## D-2-Hydroxyglutaric acid

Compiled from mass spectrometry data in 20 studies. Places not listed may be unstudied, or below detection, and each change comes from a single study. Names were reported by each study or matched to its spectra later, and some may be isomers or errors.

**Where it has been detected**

- heart (Mus musculus) | 2 studies
- blood serum (Mus musculus) | 2 studies
- retina (Mus musculus) | 2 studies
- frontal cortex (Mus musculus) | 2 studies
- blood serum (Homo sapiens) | 1 study
- blood plasma (Homo sapiens) | 1 study
- 8988T cells (Homo sapiens) | 1 study
- midbrain organoids (Homo sapiens) | 1 study
- colorectal cancer cells (Homo sapiens) | 1 study
- KURAMOCHI cells (Homo sapiens) | 1 study
- HEK293 cells (Homo sapiens) | 1 study
- tumor-infiltrating neutrophils (Mus musculus) | 1 study
- HY19636 cells (Mus musculus) | 1 study
- cortex (Mus musculus) | 1 study
- hippocampus (Mus musculus) | 1 study
- liver (Mus musculus) | 1 study
- urine (Mus musculus) | 1 study
- astrocytes (Mus musculus) | 1 study

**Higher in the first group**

- human 8988T pancreatic cancer cells; 1 mM dimethyl-alpha-ketoglutarate vs vehicle (methyl acetate): 3.7-fold (n=3)
- heart tissue of mice; CHCHD10 S55L mutant vs wild type at 225 days: 1.8-fold (n=5)

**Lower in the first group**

- human HEK293 cells; TRAP1 knockout vs wild type, both DMSO-treated: 1.6-fold (n=3)
- human Kuramochi ovarian cancer cells adapted to 320 uM olaparib vs human Kuramochi ovarian cancer cells, drug-naive parental; olaparib-resistant (T320) vs drug-naive parental, both off drug: 1.6-fold (n=3)